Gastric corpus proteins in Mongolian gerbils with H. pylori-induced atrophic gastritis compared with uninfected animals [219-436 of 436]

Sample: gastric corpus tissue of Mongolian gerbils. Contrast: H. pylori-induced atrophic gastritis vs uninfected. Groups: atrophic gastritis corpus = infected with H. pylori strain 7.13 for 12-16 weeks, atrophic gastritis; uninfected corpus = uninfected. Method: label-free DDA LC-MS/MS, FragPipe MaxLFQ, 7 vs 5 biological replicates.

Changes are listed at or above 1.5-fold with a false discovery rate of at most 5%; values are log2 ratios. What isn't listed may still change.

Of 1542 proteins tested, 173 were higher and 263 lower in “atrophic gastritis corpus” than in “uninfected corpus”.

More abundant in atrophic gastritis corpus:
Id	Description	Log2 fold change	Same direction in	q
XP_003495161.1	coactosin-like protein	+0.8	7/7	0.005
XP_021511232.1	Golgi resident protein	+0.8	5/6	0.03
XP_021519658.1	beta-catenin-like protein 1	+0.8	6/6	0.03
XP_021509715.1	protein transport protein Sec24D-like, partial	+0.8	7/7	0.007
XP_021517971.1	guanine nucleotide-binding protein	+0.8	7/7	0.03
XP_021510880.1	L-lactate dehydrogenase A chain	+0.8	7/7	0.01
XP_021496360.1	protein NOXP20	+0.8	7/7	0.03
XP_021510364.1	mannosyl-oligosaccharide glucosidase	+0.8	7/7	0.005
XP_021504187.1	elongation factor 1-beta	+0.8	6/6	0.02
NP_001007614.1	probable ATP-dependent RNA helicase DDX5	+0.8	7/7	0.01
XP_021503975.1	interferon regulatory factor 2-binding protein 2 isoform X1	+0.8	7/7	0.03
XP_021483662.1	trans-Golgi network integral membrane protein 2-like	+0.8	7/7	0.02
XP_021492593.1	histone deacetylase 1	+0.7	7/7	0.04
XP_021508078.1	vacuolar protein sorting-associated protein 4B	+0.7	7/7	0.01
XP_021490883.1	transketolase	+0.7	7/7	0.01
XP_021507239.1	bifunctional purine biosynthesis protein PURH	+0.7	7/7	0.01
XP_021488773.1	thioredoxin domain-containing protein 5	+0.7	7/7	0.007
XP_021491254.1	lupus La protein	+0.7	7/7	0.02
XP_021498774.1	acyl-CoA synthetase family member 2, mitochondrial, partial	+0.7	6/6	0.01
XP_021491030.1	protein HID1	+0.7	7/7	0.005
XP_021504598.1	splicing factor 3A subunit 2	+0.7	7/7	0.01
XP_001159476.1	26S proteasome regulatory subunit 10B	+0.7	7/7	0.01
XP_021501905.1	AP-2 complex subunit alpha-2 isoform X1	+0.7	7/7	0.02
XP_021513686.1	serine hydroxymethyltransferase, mitochondrial isoform X1	+0.7	7/7	0.006
XP_021488535.1	26S proteasome non-ATPase regulatory subunit 7	+0.7	7/7	0.01
XP_021484010.1	moesin, partial	+0.7	7/7	0.01
XP_021498096.1	cell cycle and apoptosis regulator protein 2 isoform X1	+0.7	7/7	0.01
XP_021488844.1	endoplasmic reticulum resident protein 29	+0.7	6/7	0.02
XP_021494058.1	splicing factor 3B subunit 2	+0.7	7/7	0.01
XP_021491984.1	mitochondrial import receptor subunit TOM34 isoform X2	+0.7	6/6	0.02
XP_021505666.1	cation-dependent mannose-6-phosphate receptor	+0.7	7/7	0.01
XP_021510550.1	bleomycin hydrolase	+0.7	6/6	0.02
Sec11a	Signal peptidase complex catalytic subunit SEC11A	+0.7	5/5	0.01
XP_005076622.1	F-actin-capping protein subunit alpha-1	+0.7	7/7	0.007
XP_021509954.1	heterogeneous nuclear ribonucleoprotein A0	+0.7	6/7	0.03
XP_021504290.1	aspartate--tRNA ligase, cytoplasmic	+0.7	7/7	0.005
NP_001039154.1	26S proteasome regulatory subunit 4	+0.7	7/7	0.007
XP_021519878.1	prenylated Rab acceptor protein 1	+0.7	7/7	0.02
XP_021516844.1	endoplasmin	+0.7	7/7	0.009
XP_021499439.1	transcription activator BRG1 isoform X1	+0.6	7/7	0.02
XP_021505405.1	26S proteasome non-ATPase regulatory subunit 1	+0.6	7/7	0.01
XP_021513442.1	serpin B6-like	+0.6	7/7	0.03
XP_021504379.1	echinoderm microtubule-associated protein-like 4 isoform X1	+0.6	7/7	0.02
XP_021511552.1	spliceosome RNA helicase DDX39B	+0.6	6/7	0.03
XP_021512125.1	F-actin-capping protein subunit beta	+0.6	7/7	0.02
XP_021495148.1	adenylyl cyclase-associated protein 1 isoform X1	+0.6	7/7	0.01
XP_021507529.1	syntaxin-5	+0.6	6/6	0.04
XP_021488472.1	NAD(P)H dehydrogenase [quinone] 1 isoform X1	+0.6	7/7	0.02
XP_021497303.1	leucine-rich repeat-containing protein 59	+0.6	7/7	0.009
XP_021511542.1	chloride intracellular channel protein 1	+0.6	7/7	0.01
XP_021492686.1	chromodomain-helicase-DNA-binding protein 4 isoform X1	+0.6	6/6	0.008
XP_021511969.1	serpin H1	+0.6	7/7	0.04
XP_021508730.1	xaa-Pro aminopeptidase 1 isoform X1	+0.6	6/7	0.02
XP_021509376.1	syntaxin-7	+0.6	7/7	0.01
XP_021507811.1	V-type proton ATPase subunit B, brain isoform	+0.6	7/7	0.01
XP_021508497.1	sphingosine-1-phosphate lyase 1 isoform X1	+0.6	7/7	0.02
XP_021489950.1	26S protease regulatory subunit 8	+0.6	7/7	0.01
XP_021481974.1	mucin-5AC-like, partial	+0.6	7/7	0.04
XP_021515515.1	transcription intermediary factor 1-beta	+0.6	6/7	0.03
XP_021510005.1	UTP--glucose-1-phosphate uridylyltransferase isoform X1	+0.6	7/7	0.01
XP_021496189.1	glutathione synthetase	+0.6	7/7	0.04
Prpf19	Pre-mRNA-processing factor 19	+0.6	6/7	0.02
XP_021517245.1	THO complex subunit 1	+0.6	6/6	0.04
XP_021487695.1	V-type proton ATPase subunit d 1 isoform X1	+0.6	7/7	0.03
XP_021488294.1	V-type proton ATPase subunit E 1	+0.6	7/7	0.02

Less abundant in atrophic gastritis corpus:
Gene or accession	Protein	Organism	Log2 fold change	Same direction in	q
XP_021515975.1	adenylate kinase isoenzyme 1		-1.2	4/4	0.05
XP_021497172.1	collagen alpha-1(XV) chain isoform X1		-1.2	3/3	0.009
XP_021487841.1	NADH dehydrogenase [ubiquinone] 1 beta subcomplex subunit 7		-1.2	6/7	0.03
XP_021508430.1	huntingtin-interacting protein 1-related protein		-1.2	6/7	0.02
XP_021489123.1	cathepsin D		-1.2	7/7	0.01
XP_021516548.1	nidogen-1		-1.2	7/7	0.01
XP_021514705.1	methylmalonyl-CoA mutase, mitochondrial		-1.2	6/7	0.02
XP_021499012.1	fermitin family homolog 2 isoform X3		-1.2	7/7	0.01
XP_021514955.1	filamin-A isoform X1		-1.2	7/7	0.02
XP_021492246.1	tubulointerstitial nephritis antigen-like		-1.2	7/7	0.02
XP_021503503.1	NADH dehydrogenase [ubiquinone] 1 alpha subcomplex subunit 12		-1.2	5/7	0.03
XP_021500452.1	NADH dehydrogenase [ubiquinone] 1 beta subcomplex subunit 10		-1.2	6/7	0.03
XP_021484128.1	MICOS complex subunit Mic19		-1.2	6/7	0.03
XP_021498719.1	serum deprivation-response protein		-1.2	4/4	0.01
XP_021513900.1	mimecan		-1.2	7/7	0.01
XP_021493016.1	cytochrome b-c1 complex subunit 8		-1.2	7/7	0.02
XP_021501466.1	electron transfer flavoprotein subunit beta		-1.2	6/7	0.03
XP_021518856.1	NADH dehydrogenase [ubiquinone] iron-sulfur protein 4, mitochondrial-like		-1.2	4/4	0.03
XP_021516741.1	cytochrome c oxidase subunit 6C-2		-1.2	6/7	0.04
XP_021494852.1	centromere protein V		-1.2	6/7	0.01
XP_021505014.1	malate dehydrogenase, mitochondrial		-1.2	6/7	0.03
XP_021492351.1	ladinin-1		-1.1	6/6	0.01
XP_021511494.1	ATP-dependent 6-phosphofructokinase, muscle type		-1.1	4/5	0.05
XP_021514186.1	fumarate hydratase, mitochondrial-like, partial		-1.1	6/7	0.03
XP_021507968.1	protein NDRG2 isoform X1		-1.1	4/4	0.01
XP_021493399.1	lamin		-1.1	7/7	0.002
XP_021510002.1	malate dehydrogenase, cytoplasmic		-1.1	6/7	0.02
XP_021509964.1	kinesin-like protein KIF13B		-1.1	6/7	0.01
XP_021491382.1	lethal(2) giant larvae protein homolog 2		-1.1	4/5	0.04
XP_021503634.1	aldehyde dehydrogenase X, mitochondrial		-1.1	2/2	0.04
XP_021516235.1	palladin isoform X1		-1.1	7/7	0.005
XP_021519038.1	39S ribosomal protein L41, mitochondrial		-1.1	5/6	0.02
XP_021490308.1	unconventional myosin-Ic isoform X3		-1.1	7/7	0.01
XP_021513841.1	caldesmon isoform X1		-1.1	7/7	0.01
XP_021489775.1	retinoic acid-induced protein 3		-1.1	4/4	0.05
XP_021517331.1	calponin-3		-1.1	7/7	0.009
XP_021511366.1	long-chain specific acyl-CoA dehydrogenase, mitochondrial		-1.1	6/7	0.03
XP_021514408.1	5-oxoprolinase isoform X1		-1.1	7/7	0.005
XP_021495698.1	protein Niban isoform X1		-1.1	7/7	0.05
XP_021489850.1	dihydrolipoyllysine-residue succinyltransferase component of 2-oxoglutarate dehydrogenase complex, mitochondrial		-1.1	6/7	0.04
XP_021511914.1	electron transfer flavoprotein subunit alpha, mitochondrial		-1.1	6/7	0.02
XP_021489718.1	ras-related protein R-Ras isoform X1		-1.1	7/7	0.02
XP_021505272.1	NADH dehydrogenase [ubiquinone] 1 beta subcomplex subunit 8, mitochondrial		-1.1	6/7	0.03
XP_021506062.1	PC4 and SFRS1-interacting protein isoform X1		-1.1	5/5	0.01
XP_021492431.1	3-mercaptopyruvate sulfurtransferase		-1.1	7/7	0.01
XP_021497853.1	basal cell adhesion molecule		-1.1	4/4	0.01
XP_021499463.1	sodium/hydrogen exchanger 1		-1.0	7/7	0.02
XP_021483265.1	plasmalemma vesicle-associated protein		-1.0	7/7	0.01
XP_021519083.1	integrin alpha-1, partial		-1.0	7/7	0.02
XP_021503772.1	selenium-binding protein 1		-1.0	7/7	0.01
XP_021489444.1	plasma membrane calcium-transporting ATPase 4 isoform X2		-1.0	7/7	0.03
XP_021487433.1	cytochrome c oxidase subunit 6A1, mitochondrial		-1.0	7/7	0.03
XP_021501272.1	succinate--CoA ligase		-1.0	5/7	0.04
XP_021517132.1	MICOS complex subunit Mic60		-1.0	6/7	0.03
XP_021514691.1	sorbin and SH3 domain-containing protein 2 isoform X3		-1.0	7/7	0.01
XP_021518319.1	dystroglycan		-1.0	7/7	0.01
XP_021499984.1	small integral membrane protein 20		-1.0	6/6	0.02
XP_021503790.1	very long-chain specific acyl-CoA dehydrogenase, mitochondrial isoform X1		-1.0	6/7	0.04
XP_021497192.1	cytochrome c oxidase subunit 4 isoform 1, mitochondrial		-1.0	5/7	0.04
XP_021510977.1	laminin subunit alpha-2-like, partial		-1.0	7/7	0.009
XP_021503688.1	collagen alpha-2(V) chain		-1.0	7/7	0.01
XP_021495535.1	protein ABHD14B		-1.0	7/7	0.01
XP_021483058.1	transcription factor A, mitochondrial-like		-1.0	6/6	0.02
Csrp2	Cysteine and glycine-rich protein 2	Mus musculus	-1.0	6/7	0.03
XP_021504158.1	ras suppressor protein 1		-1.0	7/7	0.02
XP_021513452.1	redox-regulatory protein FAM213A isoform X1		-1.0	7/7	0.02
XP_021483350.1	collagen alpha-1(XI) chain, partial		-1.0	7/7	0.02
XP_021518853.1	peptidyl-prolyl cis-trans isomerase F, mitochondrial		-1.0	6/7	0.04
XP_021513447.1	valacyclovir hydrolase		-1.0	6/7	0.02
XP_021491390.1	ezrin		-1.0	6/7	0.04
XP_021482945.1	ankyrin-2-like, partial		-1.0	2/2	0.05
XP_021500777.1	isocitrate dehydrogenase		-1.0	5/7	0.05
XP_021484484.1	ATP synthase subunit O, mitochondrial		-0.9	5/7	0.04
XP_021517731.1	adipocyte plasma membrane-associated protein		-0.9	6/7	0.02
XP_021499669.1	syntaxin-12		-0.9	6/7	0.01
XP_021515065.1	cell surface glycoprotein MUC18 isoform X1		-0.9	7/7	0.04
XP_021499229.1	keratin, type I cytoskeletal 18		-0.9	7/7	0.02
NP_001102452.2	cofilin-2		-0.9	6/6	0.01
XP_021511562.1	heat shock 70 kDa protein 1A isoform X1		-0.9	7/7	0.003
XP_021482561.1	phosphate carrier protein, mitochondrial isoform X1		-0.9	6/7	0.05
XP_021505393.1	ES1 protein homolog, mitochondrial		-0.9	6/7	0.05
XP_021496502.1	protein kinase C and casein kinase substrate in neurons protein 3 isoform X1		-0.9	5/5	0.03
XP_021484979.1	MICOS complex subunit MIC27		-0.9	6/7	0.02
XP_021506511.1	collagen alpha-2(I) chain		-0.9	7/7	0.03
XP_021488685.1	MICOS complex subunit MIC13		-0.9	6/7	0.03
XP_021505016.1	heat shock protein beta-1		-0.9	6/6	0.02
XP_021484455.1	succinate dehydrogenase [ubiquinone] iron-sulfur subunit, mitochondrial		-0.9	6/7	0.03
XP_021496914.1	radixin isoform X1		-0.9	6/7	0.03
XP_021513693.1	methyltransferase-like protein 7A		-0.9	7/7	0.01
XP_021516402.1	junction plakoglobin		-0.8	7/7	0.006
XP_021502791.1	junctional adhesion molecule A		-0.8	6/7	0.03
XP_021508370.1	unconventional myosin-XVIIIa-like isoform X1		-0.8	4/5	0.04
XP_021483979.1	utrophin-like, partial		-0.8	7/7	0.01
XP_021503689.1	collagen alpha-1(III) chain		-0.8	7/7	0.04
XP_021514133.1	histidine triad nucleotide-binding protein 2, mitochondrial		-0.8	6/7	0.03
XP_021501332.1	fatty acid-binding protein, epidermal isoform X1		-0.8	6/6	0.05
XP_021520217.1	1,4-alpha-glucan-branching enzyme-like, partial		-0.8	5/6	0.03
XP_021517612.1	glutathione peroxidase 1		-0.8	6/7	0.03
XP_021490047.1	aldose 1-epimerase		-0.8	7/7	0.02
XP_021488775.1	desmoplakin isoform X1		-0.8	7/7	0.009
XP_021494560.1	voltage-dependent anion-selective channel protein 1		-0.8	6/7	0.03
XP_021487875.1	glutaryl-CoA dehydrogenase, mitochondrial isoform X1		-0.8	6/6	0.04
XP_021487344.1	glutathione S-transferase Mu 1		-0.8	7/7	0.005
XP_021514391.1	protein NDRG1		-0.8	7/7	0.005
XP_021498195.1	myosin-10 isoform X1		-0.8	7/7	0.03
XP_021497357.1	actin, gamma-enteric smooth muscle		-0.8	6/6	0.05
XP_021515993.1	utrophin		-0.8	7/7	0.01
XP_021484451.1	cytochrome b5		-0.8	7/7	0.008
XP_021500504.1	carbonyl reductase		-0.8	7/7	0.01
XP_021504090.1	signal recognition particle receptor subunit alpha		-0.8	6/6	0.01
XP_021488536.1	laminin subunit gamma-1		-0.8	7/7	0.02
XP_021483842.1	sulfotransferase family cytosolic 1B member 1		-0.8	6/7	0.03
XP_021488324.1	beta-2-syntrophin		-0.8	4/4	0.01
XP_021497300.1	collagen alpha-1(I) chain		-0.8	7/7	0.03
XP_021499598.1	alpha-actinin-4 isoform X1		-0.7	7/7	0.009
XP_021483290.1	beta-1-syntrophin-like, partial		-0.7	3/3	0.03
XP_021489913.1	GTP:AMP phosphotransferase AK3, mitochondrial		-0.7	6/7	0.04
XP_021503394.1	integrin beta-1		-0.7	7/7	0.02
XP_021511664.1	creatine kinase B-type		-0.7	7/7	0.04
XP_021502012.1	laminin subunit alpha-5		-0.7	7/7	0.05
XP_021508616.1	heat shock 70 kDa protein 4L		-0.7	7/7	0.01
XP_021515984.1	integrin alpha-6		-0.7	6/7	0.02
XP_021508661.1	protein phosphatase 1 regulatory subunit 12A isoform X1		-0.7	7/7	0.01
XP_021518187.1	laminin subunit alpha-4		-0.7	7/7	0.03
XP_021509772.1	GTPase KRas isoform X2		-0.7	4/4	0.03
XP_021482607.1	55 kDa erythrocyte membrane protein		-0.7	6/7	0.02
XP_021514479.1	alpha-aminoadipic semialdehyde dehydrogenase		-0.7	7/7	0.03
XP_021486480.1	basement membrane-specific heparan sulfate proteoglycan core protein isoform X1		-0.7	7/7	0.03
XP_021495141.1	polyadenylate-binding protein 4 isoform X1		-0.7	7/7	0.009
XP_021491446.1	glycerol-3-phosphate dehydrogenase 1-like protein		-0.7	6/7	0.02
XP_021513098.1	collagen alpha-3(VI) chain isoform X2		-0.7	7/7	0.05
XP_021518919.1	zinc finger protein 22		-0.7	5/5	0.03
XP_021501393.1	spectrin alpha chain, non-erythrocytic 1 isoform X4		-0.7	7/7	0.009
XP_021483119.1	phosphoglucomutase-like protein 5		-0.7	6/6	0.01
Eif4a2	Eukaryotic initiation factor 4A-II	Rattus norvegicus	-0.7	7/7	0.02
XP_021520489.1	1,4-alpha-glucan-branching enzyme		-0.7	5/6	0.04
NP_001387844.1	transcriptional activator protein Pur-alpha		-0.7	4/4	0.03
XP_021500807.1	disks large homolog 1 isoform X2		-0.7	6/7	0.03
XP_021488798.1	collagen alpha-2(VI) chain		-0.7	7/7	0.04
XP_021488807.1	collagen alpha-1(VI) chain		-0.7	7/7	0.03
Rala	Ras-related protein Ral-A	Mus musculus	-0.6	7/7	0.009
XP_021519229.1	cystathionine gamma-lyase		-0.6	5/5	0.03
XP_021509354.1	gelsolin isoform X1		-0.6	7/7	0.01
XP_021494445.1	neural Wiskott-Aldrich syndrome protein		-0.6	5/6	0.04
XP_021498492.1	phosphatidylethanolamine-binding protein 1		-0.6	7/7	0.02
XP_021511183.1	acetolactate synthase-like protein		-0.6	5/5	0.03
XP_021502677.1	LIM domain only protein 7 isoform X3		-0.6	6/7	0.03
XP_021509650.1	glyoxylate reductase/hydroxypyruvate reductase isoform X1		-0.6	4/5	0.05
Edf1	Endothelial differentiation-related factor 1	Rattus norvegicus	-0.6	7/7	0.01
NP_001230981.1	guanine nucleotide-binding protein		-0.6	7/7	0.02
RAB11A	Ras-related protein Rab-11A	Canis lupus	-0.6	7/7	0.02
XP_021502594.1	spectrin beta chain, non-erythrocytic 1 isoform X2		-0.6	7/7	0.006
XP_021506876.1	core histone macro-H2A.1		-0.6	7/7	0.006